## Homo sapiens DNA-3-methyladenine glycosylase (MPG) [P29372] (entries 1 to 293 of 586)

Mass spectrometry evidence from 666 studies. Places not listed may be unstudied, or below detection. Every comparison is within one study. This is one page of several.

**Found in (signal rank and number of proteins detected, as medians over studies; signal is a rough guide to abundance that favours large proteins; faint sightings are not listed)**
- NCI-H660 cells  no. 910 of 9500 (1 study)
- medulloblastoma tumor  no. 1000 of 8300 (1 study)
- mobilized peripheral blood CD34+ cells  no. 1300 of 8300 (1 study)
- leukemic stem/progenitor cells  no. 1300 of 7800 (1 study)
- PSN1 cells  no. 1500 of 8900 (1 study)
- MO3.13 cells  no. 650 of 1700 (3 studies, 620 to 1800)
- LS174T cells  no. 1200 of 6000 (1 study)
- VL-17A cells  no. 1200 of 6100 (1 study)
- jejunal enteroids  no. 1300 of 6700 (1 study)
- aortic smooth muscle cells  no. 1200 of 5300 (1 study)
- AML blasts  no. 1300 of 5800 (2 studies, 810 to 1800)
- MD55A3 cells  no. 1500 of 7700 (1 study)
- 1321N1 cells  no. 1800 of 11000 (1 study)
- OPM-2 cells  no. 1700 of 8100 (1 study)
- peripheral blood leukocytes  no. 1200 of 4100 (1 study)
- medulloblastoma  no. 1700 of 7700 (2 studies, 1000 to 2500)
- HEK293A cells  no. 1300 of 4400 (1 study)
- colorectal adenoma  no. 1600 of 6300 (2 studies, 910 to 2300)
- QBI-293 cells  no. 1700 of 7000 (1 study)
- intestine  no. 1000 of 2600 (1 study)
- hESC-derived organoids  no. 1700 of 7200 (1 study)
- B cells  no. 1400 of 4900 (2 studies, 920 to 2000)
- CD34+ hematopoietic stem/progenitor cells  no. 1700 of 7000 (1 study)
- LS1034 cells  no. 1900 of 7900 (1 study)
- A375R cells  no. 1700 of 5600 (1 study)
- EA.hy926 cells  no. 2000 of 7900 (2 studies, 1500 to 2400)
- OECM-1 cells  no. 1800 of 6700 (1 study)
- SK-OV-3 cells  no. 1500 of 4400 (4 studies, 1200 to 2200)
- CD4+ T cells  no. 2000 of 7700 (2 studies, 1800 to 2200)
- iPSC-derived midbrain progenitor cells  no. 1900 of 6700 (1 study)
- peripheral blood AML blasts  no. 1700 of 5500 (1 study)
- HCT-15 cells  no. 1700 of 5400 (1 study)
- WM239A cells  no. 2000 of 7200 (1 study)
- IMR-90 cells  no. 2100 of 7500 (1 study)
- Flp-In T-REx 293 cells  no. 2200 of 8300 (1 study)
- TEX cells  no. 2000 of 6800 (1 study)
- MV4-11 cells  no. 2000 of 6300 (6 studies, 1100 to 2700)
- peripheral blood leukemia cells  no. 1900 of 5600 (3 studies, 1700 to 2000)
- RPE1 cells  no. 1700 of 4600 (3 studies, 1600 to 2800)
- Flp-In 293 cells  no. 2200 of 7700 (1 study)
- KM12 cells  no. 2100 of 6700 (1 study)
- skin tumor  no. 2100 of 6500 (1 study)
- lentoid bodies  no. 2400 of 8700 (1 study)
- MCF-7 cells  no. 2100 of 6200 (20 studies, middle half 1700 to 2800)
- U1 cells (Homo sapiens with Human immunodeficiency virus 1)  no. 2100 of 6400 (1 study)
- OCI-AML5 cells  no. 2100 of 5900 (1 study)
- BEAS-2B cells  no. 2000 of 5200 (2 studies, 1600 to 2300)
- HMy2.C1R cells  no. 2400 of 7700 (1 study)
- CD8+ CAR-T cells  no. 2200 of 6400 (1 study)
- rectal cancer  no. 1700 of 4000 (1 study)
- chronic lymphocytic leukemia cells  no. 1700 of 3800 (3 studies, 1400 to 1800)
- pericytes  no. 2300 of 6500 (1 study)
- OCI-Ly1 cells  no. 2500 of 7900 (1 study)
- cholangiocytes  no. 2500 of 7500 (1 study)
- HAP1 cells  no. 2400 of 7100 (9 studies, middle half 1700 to 2600)
- MFM223 and MDA-MB-231 cells  no. 2400 of 6900 (1 study)
- lung adenocarcinoma cells  no. 2400 of 7100 (2 studies, 1800 to 3100)
- liver sinusoidal endothelial cells  no. 2400 of 6800 (1 study)
- iPSC-derived dopaminergic neurons  no. 2700 of 8800 (1 study)
- DKFZ-BT40 cells  no. 2200 of 5600 (1 study)
- neural stem cells  no. 2700 of 8400 (2 studies, 2000 to 3300)
- HL-60 cells  no. 2200 of 5700 (3 studies, 1400 to 3400)
- LP-1 cells  no. 2600 of 8100 (1 study)
- SNU-387 cells  no. 2300 of 6300 (2 studies, 2200 to 2500)
- colon organoids  no. 2500 of 7500 (1 study)
- HUVEC-CS cells  no. 2300 of 5900 (1 study)
- H460 cells  no. 2400 of 6500 (1 study)
- brain organoids (Homo sapiens with Oropouche virus)  no. 2100 of 5200 (1 study)
- ChiPS4 cells  no. 1800 of 3900 (1 study)
- articular chondrocytes  no. 2500 of 7200 (1 study)
- BJ-5ta cells  no. 2400 of 6400 (1 study)
- NCI-H929 cells  no. 2800 of 8500 (1 study)
- THP-1 macrophages (Homo sapiens with Vaccinia virus)  no. 2600 of 7200 (1 study)
- T-REx-293 cells  no. 2500 of 7100 (2 studies, 2400 to 2700)
- HT-1080 cells  no. 2500 of 6600 (4 studies, 2000 to 3200)
- MDA-MB-415 cells  no. 1900 of 4000 (1 study)
- HEK293 Flp-In cells  no. 2800 of 8400 (1 study)
- HEK293T cells  no. 2400 of 6300 (30 studies, middle half 1800 to 3100)
- A2780 cells  no. 2600 of 7300 (3 studies, 2300 to 2700)
- pericytes (Homo sapiens with Severe acute respiratory syndrome coronavirus 2)  no. 2500 of 6500 (1 study)
- THP-1 cells  no. 2300 of 5900 (13 studies, middle half 1900 to 2700)
- HEK293 cells  no. 2500 of 6800 (35 studies, middle half 1900 to 3100)
- trophectoderm-like cells  no. 2900 of 8600 (1 study)
- brain endothelial cells  no. 2900 of 8500 (1 study)
- OE33 cells  no. 2100 of 4600 (2 studies, 2000 to 2200)
- pericytes (Homo sapiens with Human immunodeficiency virus 1 with Severe acute respiratory syndrome coronavirus 2)  no. 2500 of 6500 (1 study)
- KYSE-270 cells  no. 2800 of 8300 (1 study)
- ML-2 cells  no. 2400 of 5800 (1 study)
- breast tumor  no. 2100 of 4600 (5 studies, 1500 to 3300)
- mesenchymal stem cells  no. 2600 of 7200 (2 studies, 2400 to 2900)
- induced pluripotent stem cells  no. 2800 of 7800 (12 studies, middle half 2400 to 3500)
- neutrophils  no. 1700 of 2900 (1 study)
- embryonic stem cells  no. 2700 of 7200 (5 studies, 1600 to 5100)
- U937 cells  no. 2300 of 5400 (6 studies, 1900 to 3500)
- aortic endothelial cells  no. 2900 of 8600 (1 study)
- acute myeloid leukemia cells  no. 2100 of 4300 (1 study)
- AML cells  no. 2400 of 5700 (3 studies, 1100 to 3400)
- SU.86.86 cells  no. 2800 of 7900 (1 study)
- MOLM-13 cells  no. 2800 of 7600 (2 studies, 2600 to 3000)
- lung endothelial cells  no. 3000 of 8500 (1 study)
- neurons  no. 2400 of 5800 (1 study)
- SCC13 cells  no. 2100 of 4400 (1 study)
- skin mast cells  no. 1800 of 2900 (1 study)
- LNCaP cells  no. 2600 of 6300 (5 studies, 2300 to 3000)
- MM6 cells  no. 2500 of 5900 (1 study)
- A375 cells  no. 2500 of 6000 (12 studies, middle half 2300 to 3000)
- pancreatic islets  no. 2700 of 6900 (1 study)
- SK-MEL-28 cells  no. 3400 of 11000 (1 study)
- exocrine pancreas  no. 2700 of 6700 (1 study)
- KM12SM cells  no. 2700 of 6700 (1 study)
- cultured cancer cells  no. 3000 of 8300 (1 study)
- trophectoderm stem cells  no. 1800 of 3000 (1 study)
- U-87 MG cells  no. 2900 of 7900 (2 studies, 2500 to 3400)
- SD-1 cells  no. 2500 of 5700 (1 study)
- coronary artery endothelial cells  no. 2300 of 4800 (2 studies, 2200 to 2300)
- Mono-Mac-6 cells  no. 2600 of 6000 (1 study)
- double-positive cells  no. 2500 of 5800 (1 study)
- iPSC-derived macrophages  no. 3200 of 9100 (1 study)
- cancer-associated fibroblasts  no. 2700 of 6700 (2 studies, 2300 to 3100)
- DLD-1 cells  no. 2500 of 5600 (6 studies, 1500 to 3600)
- ES-2 cells  no. 2300 of 4800 (1 study)
- OCI-AML2 cells  no. 2400 of 5200 (2 studies, 2000 to 2800)
- RC-K8 cells  no. 3000 of 7800 (1 study)
- iPSC-derived endothelial cells  no. 2700 of 6700 (1 study)
- H1299 cells  no. 2600 of 5900 (2 studies)
- NCI-H292 cells  no. 2600 of 6000 (1 study)
- skin fibroblasts  no. 2300 of 4900 (4 studies, 1800 to 2600)
- K562 cells  no. 2800 of 7000 (16 studies, middle half 2300 to 3500)
- brain microvascular endothelial cells  no. 2700 of 6500 (2 studies, 2500 to 2900)
- RPMI-8226 cells  no. 2700 of 6200 (2 studies, 1800 to 3500)
- prostate cancer cells  no. 3300 of 9600 (1 study)
- KM12C cells  no. 2800 of 6800 (1 study)
- RT-112 cells  no. 1700 of 2600 (1 study)
- AsPC-1 cells  no. 2500 of 5300 (2 studies, 2400 to 2600)
- LNCaP AI cells  no. 2800 of 6700 (1 study)
- KMS-34 cells  no. 2300 of 4700 (1 study)
- U2OS cells  no. 2900 of 7000 (10 studies, middle half 1900 to 3100)
- bone marrow plasma cells  no. 2400 of 4900 (2 studies)
- IGROV1 cells  no. 2500 of 5200 (1 study)
- MM.1S cells  no. 2700 of 6400 (6 studies, 2100 to 3200)
- dermal fibroblasts  no. 2700 of 6400 (3 studies, 2100 to 2900)
- NB1 cells  no. 3100 of 8300 (2 studies, 2600 to 3600)
- iPSC-derived neurons  no. 3100 of 8100 (3 studies, 2300 to 4900)
- LS180 cells  no. 3600 of 11000 (1 study)
- SKM-1 cells  no. 2700 of 6000 (1 study)
- T47D cells  no. 2700 of 5900 (3 studies, 2400 to 3600)
- cortical plate  no. 1800 of 2600 (1 study)
- Jurkat cells  no. 3000 of 7100 (10 studies, middle half 2700 to 3300)
- H441 cells  no. 3100 of 7700 (2 studies, 2700 to 3400)
- bone marrow stromal stem cells  no. 2100 of 3700 (1 study)
- iPSC-derived neuronal cells  no. 3100 of 7600 (1 study)
- HepG2 cells  no. 3100 of 7700 (13 studies, middle half 2500 to 3600)
- TT cells  no. 3200 of 8100 (1 study)
- hTERT RPE-1 cells  no. 3100 of 7800 (2 studies, 3000 to 3200)
- RS4;11 cells  no. 2700 of 5800 (1 study)
- melanoma tumor  no. 1900 of 2700 (1 study)
- HSMM-C3 cells  no. 2300 of 4100 (1 study)
- THP-1 macrophages  no. 2700 of 5500 (5 studies, 2300 to 3000)
- BxPC-3 cells  no. 2100 of 3400 (2 studies)
- tumor pericytes  no. 2700 of 5600 (1 study)
- kidney endothelial cells  no. 3300 of 8500 (1 study)
- A549 cells (Homo sapiens with Influenza B virus)  no. 2600 of 5300 (1 study)
- low-grade serous ovarian cancer cells  no. 2100 of 3400 (1 study)
- JHOC-5 cells  no. 3000 of 6900 (2 studies, 2900 to 3100)
- SKOV3-IP1 cells  no. 2900 of 6300 (1 study)
- bladder cancer cell lines  no. 2500 of 4900 (1 study)
- brain  no. 2700 of 5500 (2 studies, 2400 to 3000)
- NT2-D1 cells  no. 2500 of 4800 (1 study)
- Huh7 xenograft tumor (Homo sapiens with Mus musculus)  no. 2400 of 4400 (1 study)
- HEK293T cells (Homo sapiens with Severe acute respiratory syndrome coronavirus 2)  no. 2600 of 5200 (1 study)
- EGI-1 cells  no. 2800 of 5800 (1 study)
- LM3 cells  no. 2700 of 5300 (1 study)
- adipose tissue mast cells  no. 2000 of 3000 (1 study)
- intermediate monocytes  no. 2400 of 4100 (1 study)
- MelJuSo cells  no. 3000 of 6700 (1 study)
- tonsil  no. 2600 of 5000 (1 study)
- SW48 cells  no. 2100 of 3400 (1 study)
- HT-29 cells  no. 3100 of 7100 (6 studies, 1500 to 4400)
- HUVEC  no. 3200 of 7500 (4 studies, 2500 to 3600)
- neural progenitor cells  no. 3200 of 7300 (3 studies, 2400 to 3400)
- WPMY-1 cells  no. 2100 of 3100 (1 study)
- SW480 cells  no. 3100 of 6900 (7 studies, 1700 to 3700)
- PL-21 cells  no. 2800 of 5700 (1 study)
- induced neurons  no. 3500 of 8700 (2 studies, 3100 to 3900)
- A549-ACE2 cells (Homo sapiens with Severe acute respiratory syndrome coronavirus 2)  no. 2800 of 5400 (2 studies, 2500 to 3000)
- cerebral organoids  no. 3100 of 6800 (5 studies, 2300 to 3600)
- RH36 cells  no. 2400 of 4300 (1 study)
- pluripotent stem cells  no. 2800 of 5600 (1 study)
- OCI-AML3 cells  no. 2500 of 4300 (3 studies, 2200 to 2700)
- low-density neutrophils  no. 2100 of 3200 (1 study)
- JJN-3 cells  no. 3500 of 8400 (1 study)
- OV231 cells  no. 3200 of 7200 (1 study)
- SK-N-BE(2) cells  no. 3100 of 6600 (2 studies, 2600 to 3500)
- endothelial colony forming cells  no. 3400 of 8300 (1 study)
- 293T cells  no. 3300 of 7600 (1 study)
- EOL-1 cells  no. 2900 of 5900 (1 study)
- 22Rv1 cells  no. 2700 of 5200 (7 studies, 2400 to 3900)
- blood neutrophils  no. 2400 of 4100 (7 studies, 1600 to 2800)
- 293T cells (Homo sapiens with Severe acute respiratory syndrome coronavirus 2)  no. 3300 of 7600 (1 study)
- A549-ACE2 cells (Homo sapiens with Severe acute respiratory syndrome-related coronavirus)  no. 2900 of 5700 (1 study)
- PLB-985 cells  no. 2900 of 5900 (1 study)
- cancer cell lines  no. 3200 of 6900 (2 studies, 2800 to 3600)
- TIG-3 cells  no. 3100 of 6700 (1 study)
- melanoma  no. 3300 of 7300 (3 studies, 3000 to 4300)
- Huh7 cells  no. 3300 of 7500 (8 studies, middle half 3000 to 3600)
- SW620 cells  no. 3100 of 6700 (4 studies, 2400 to 3200)
- fibroblasts  no. 3200 of 6800 (5 studies, 2100 to 4700)
- NCI-H2030 cells  no. 3100 of 6500 (2 studies, 2800 to 3300)
- gingival fibroblasts (Homo sapiens with Human alphaherpesvirus 1)  no. 2800 of 5200 (1 study)
- RD cells  no. 3400 of 7700 (2 studies, 3300 to 3500)
- A431 cells  no. 3400 of 8000 (2 studies, 3100 to 3700)
- prostate cancer organoids  no. 3200 of 7100 (1 study)
- A549 cells  no. 3200 of 6700 (18 studies, middle half 2700 to 3700)
- spleen  no. 2200 of 3200 (1 study)
- dermal microvascular endothelial cells  no. 3200 of 6700 (2 studies, 3000 to 3300)
- HaCaT cells  no. 3300 of 7500 (4 studies, 2700 to 4200)
- T cells  no. 2600 of 4400 (3 studies, 1800 to 2700)
- PEO1 cells  no. 3100 of 6300 (1 study)
- adrenal gland  no. 3200 of 6900 (2 studies, 2500 to 4000)
- SUM159PT cells  no. 2900 of 5600 (5 studies, 1500 to 4700)
- KG-1 cells  no. 3000 of 6000 (1 study)
- colorectal cancer organoids  no. 3100 of 6300 (2 studies)
- ME-1 cells  no. 3000 of 5800 (1 study)
- pancreas  no. 3100 of 6200 (1 study)
- MOLT-16 cells  no. 2300 of 3400 (1 study)
- skin  no. 2800 of 5000 (2 studies, 2700 to 2900)
- OV81.2 cells  no. 3300 of 7200 (1 study)
- PNT1A cells  no. 2900 of 5300 (1 study)
- patient-derived tumoroids  no. 3200 of 6600 (1 study)
- CD34+ bone marrow cells  no. 2500 of 4100 (1 study)
- diffuse intrinsic pontine glioma cells  no. 2400 of 3800 (1 study)
- liver metastasis  no. 3300 of 7000 (1 study)
- iPSC-derived cardiac cells  no. 3300 of 6800 (1 study)
- iPSC-derived cardioids  no. 2700 of 4600 (1 study)
- granulosa cells  no. 3000 of 5700 (1 study)
- 1BR3-hTERT cells  no. 3500 of 7400 (1 study)
- KG-1a cells  no. 3100 of 6000 (1 study)
- LX-2 cells  no. 3400 of 7300 (2 studies, 2800 to 4100)
- PC-3 cells  no. 3400 of 7200 (6 studies, 2100 to 4300)
- NB4 cells  no. 3100 of 6000 (1 study)
- BE(2)-C cells  no. 3500 of 7400 (1 study)
- CCRF-CEM cells  no. 2400 of 3600 (1 study)
- liver  no. 3100 of 6000 (4 studies, 2100 to 4100)
- liver endothelial cells  no. 3700 of 8400 (1 study)
- pancreatic cancer cells  no. 3400 of 7000 (2 studies, 3300 to 3500)
- lung  no. 4000 of 9800 (2 studies, 2800 to 5200)
- K029A cells  no. 3300 of 6600 (1 study)
- A549-ACE2 cells  no. 3100 of 5700 (3 studies, 2500 to 4400)
- umbilical vein endothelial cells  no. 3200 of 6300 (2 studies, 2100 to 4400)
- CD4+CCR6+ T cells  no. 2900 of 5000 (1 study)
- Huh7 cells (Homo sapiens with Severe acute respiratory syndrome coronavirus 2)  no. 3100 of 5900 (2 studies, 2700 to 3600)
- BT-549 cells  no. 3400 of 7000 (3 studies, 2900 to 3900)
- T-ALL cells  no. 3600 of 7500 (1 study)
- RKO cells  no. 3200 of 5900 (7 studies, 2200 to 4400)
- iPSC-derived cardiomyocyte differentiation culture  no. 2700 of 4400 (1 study)
- patient-derived glioblastoma cells  no. 2700 of 4100 (1 study)
- LGG275 astrocytoma cells  no. 3000 of 5300 (1 study)
- breast  no. 3400 of 6600 (2 studies, 2700 to 4000)
- HCT116 cells  no. 3400 of 6700 (12 studies, middle half 3300 to 3900)
- AC16 cells (Homo sapiens with Severe acute respiratory syndrome coronavirus 2)  no. 2800 of 4400 (1 study)
- MCF7 and T47D cells  no. 3600 of 7400 (1 study)
- lung tumor  no. 3400 of 6800 (2 studies, 2800 to 4100)
- T24 cells  no. 3700 of 7700 (2 studies, 3400 to 4000)
- DKFZ-BT66 cells  no. 3200 of 5700 (1 study)
- SK-MEL-147 cells  no. 3800 of 8000 (1 study)
- cerebellum  no. 2600 of 3900 (1 study)
- H9 embryonic stem cells  no. 2800 of 4600 (1 study)
- MIA PaCa-2 cells  no. 3300 of 6100 (7 studies, 2500 to 4500)
- MEG-01 cells  no. 3600 of 7300 (2 studies, 3200 to 4100)
- Calu-3 cells  no. 3600 of 7400 (2 studies, 2400 to 4800)
- dental pulp stem cells  no. 2800 of 4400 (1 study)
- MDA-MB-468 cells  no. 4000 of 8800 (2 studies, 3700 to 4200)
- D283 Med cells  no. 4100 of 9600 (1 study)
- luminal progenitor cells  no. 3200 of 5800 (1 study)
- lymphoma cell lines  no. 4000 of 9100 (1 study)
- ovarian tumor  no. 3800 of 8100 (2 studies, 3200 to 4500)
- A549 cells (Homo sapiens with Severe acute respiratory syndrome coronavirus 2)  no. 2900 of 4500 (1 study)
- glioma stem cells  no. 3900 of 8500 (2 studies, 3500 to 4400)
- monocytes  no. 2700 of 3900 (1 study)
- Hs 578T cells  no. 3200 of 5600 (2 studies, 3200 to 3300)
- MCF10A cells  no. 3700 of 7300 (4 studies, 3000 to 4800)
- 143B cells  no. 2900 of 4500 (1 study)
- A1847 cells  no. 2900 of 4400 (1 study)
- naive T cells  no. 3200 of 5400 (1 study)
- HMC3 cells  no. 3900 of 8100 (2 studies, 3800 to 3900)
- SK-MEL-2 cells  no. 3900 of 8000 (1 study)
- BT-474 cells  no. 3300 of 5800 (4 studies, 2800 to 3900)
- colon cancer cells  no. 3400 of 6100 (1 study)
- LM2 cells  no. 3800 of 7400 (1 study)
- LPS141 cells  no. 4000 of 8200 (1 study)
- H4 cells  no. 3200 of 5100 (1 study)
- Panc-1 cells  no. 3600 of 6600 (5 studies, 2300 to 4100)
- A549 cells (Homo sapiens with Simian adenovirus Y25 with Severe acute respiratory syndrome coronavirus 2)  no. 3600 of 6400 (1 study)